== AP-1-2beta, AP complex subunit beta, Drosophila melanogaster ==

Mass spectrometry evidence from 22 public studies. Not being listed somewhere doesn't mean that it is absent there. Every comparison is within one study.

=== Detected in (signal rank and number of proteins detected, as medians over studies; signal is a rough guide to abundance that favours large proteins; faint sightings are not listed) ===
* S2R+ cells — #150 of 4200 (1 study)
* head — #220 of 5300 (3 studies, 200 to 300)
* trachea — #160 of 700 (1 study)
* prepupa — #720 of 6900 (1 study)
* whole body — #580 of 4300 (2 studies, 89 to 1100)
* larva — #700 of 5100 (2 studies, 520 to 880)
* midgut — #410 of 1400 (3 studies, 280 to 740)
* S2 cells — #470 of 1400 (1 study)
* S2 cells (Drosophila melanogaster with Cricket paralysis virus) — #510 of 1400 (1 study)
* testis — #1300 of 5700 (1 study)
* embryo — #690 of 1600 (1 study)
* flight muscle — #870 of 2200 (1 study)

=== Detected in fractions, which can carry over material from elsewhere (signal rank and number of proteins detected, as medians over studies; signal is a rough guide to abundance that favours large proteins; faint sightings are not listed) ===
* brain, mitochondria — #120 of 2000 (1 study)
* S2 cells, lipid droplets — #240 of 4100 (1 study)
* Kc167 cells, nucleus — #420 of 3600 (1 study)
* L2-4 cells, chromatin — #590 of 3400 (1 study)
* L2-4 cells, membranes — #780 of 3900 (1 study)
* L2-4 cells, soluble nuclear extract — #820 of 3800 (1 study)
* L2-4 cells, cytoplasm — #800 of 3300 (1 study)
* embryo, nucleus — #990 of 3600 (1 study)

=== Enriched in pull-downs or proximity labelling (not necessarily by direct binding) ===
* anti-FLAG pull-downs from Drosophila melanogaster OSCs expressing Shu-FLAG vs anti-FLAG pull-downs from Drosophila melanogaster OSCs expressing luciferase-FLAG | Shu-FLAG pull-down vs luciferase-FLAG pull-down | quantified only in Shu-FLAG (n=3)
* oligo-dT polyA+ RNA pull-downs from Drosophila S2 cells | formaldehyde crosslinked vs non-crosslinked | 7.6× (n=3)

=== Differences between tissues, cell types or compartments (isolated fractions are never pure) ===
* Drosophila melanogaster | jump muscle vs flight muscle | 2× lower (n=2)